CELE_W08E3.2 (Protein CASC3), Caenorhabditis elegans

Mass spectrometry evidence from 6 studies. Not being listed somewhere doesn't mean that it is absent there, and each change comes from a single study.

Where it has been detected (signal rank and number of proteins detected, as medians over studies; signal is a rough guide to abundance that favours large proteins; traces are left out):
  young adult — no. 2000 of 5400 (1 study)
  whole organism — no. 2100 of 4100 (2 studies, 1800 to 2300)
  whole body — no. 2900 of 4900 (2 studies, 2700 to 3100)

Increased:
  day 5 vs day 1 of adulthood, wild type, in whole adult C. elegans worms: 1.7x (n=4)

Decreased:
  adult day 12 vs adult day 2, both control RNAi, in whole adult Caenorhabditis elegans worms fed E. coli HT115: 1.7x (n=5)